Title: Arabidopsis thaliana At3g08030 (Uncharacterized protein At3g08030) [AT3G08030]

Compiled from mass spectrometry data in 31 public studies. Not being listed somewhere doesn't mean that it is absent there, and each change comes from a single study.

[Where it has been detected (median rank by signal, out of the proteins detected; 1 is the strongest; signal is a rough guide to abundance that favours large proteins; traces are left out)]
shoot [#640 of 5000 (2 studies, 350 to 940)]
rosette [#570 of 3100 (4 studies, 320 to 830)]
leaf [#560 of 3000 (7 studies, 78 to 1400)]
root [#840 of 6600 (3 studies, 500 to 1400)]
leaf epidermis [#640 of 3700 (1 study)]
whole plant [#810 of 4500 (4 studies, 580 to 970)]
seedling [#930 of 4300 (9 studies, middle half 630 to 1400)]
embryo [#660 of 1900 (1 study)]
leaf epidermis (Arabidopsis thaliana with Fusarium graminearum) [#950 of 3600 (1 study)]
seedling (Arabidopsis thaliana with Actinacidiphila cocklensis) [#830 of 2400 (1 study)]
seedling (Arabidopsis thaliana with Actinacidiphila bryophytorum) [#860 of 2400 (1 study)]
dry seed [#1100 of 2800 (1 study)]

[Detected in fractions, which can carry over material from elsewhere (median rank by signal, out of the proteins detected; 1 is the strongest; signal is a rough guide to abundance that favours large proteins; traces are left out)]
leaf, apoplastic fluid [#4 of 1300 (1 study)]
hypocotyl, cytosol [#61 of 2900 (1 study)]
rosette, apoplast [#94 of 820 (1 study)]

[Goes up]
dry seeds of Arabidopsis thaliana; YFP-AFP2 overexpression vs Col-0 wild type: 2.5× (n=3)
dry seeds of Arabidopsis thaliana; YFP-AFP2 overexpression vs dwa1 dwa2 double mutant, both in dwa1 dwa2 background: 7.2× (n=3)
whole seedlings of Arabidopsis thaliana Col-0 grown 3 days in the dark; 72 h white light vs 0 h (etiolated): 2× (n=3)
whole seedlings of Arabidopsis thaliana Col-0 grown 3 days in the dark; 96 h white light vs 0 h (etiolated): 2× (n=3)
seedlings of Arabidopsis thaliana Col-0; 150 mM NaCl for 2 days vs untreated, in Col-0: 1.7× (n=3)

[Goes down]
roots of 14-day-old Arabidopsis thaliana seedlings grown on MS Gelzan plates; proUBQ10::sfGFP-MfnG (OMY-producing) vs wild type: 2.1× (n=3)
15-day-old Arabidopsis thaliana Col-0 seedlings grown on MS agar with 1% sucrose; cycloheximide (24 h) vs no cycloheximide (24 h), wild type: 1.5× (n=5)
Arabidopsis thaliana Col-0 plants; carbon starvation vs control with carbon: 2.5× (n=4)
Arabidopsis thaliana Col-0 plants; nitrogen starvation vs control with nitrogen: 2.5× (n=4)
Arabidopsis thaliana plants; carbon starvation vs control with carbon, in atg5 knockout: 9× (n=4)
Arabidopsis thaliana plants; nitrogen starvation vs control with nitrogen, in atg5 knockout: 4× (n=4); this study has 4 more such comparisons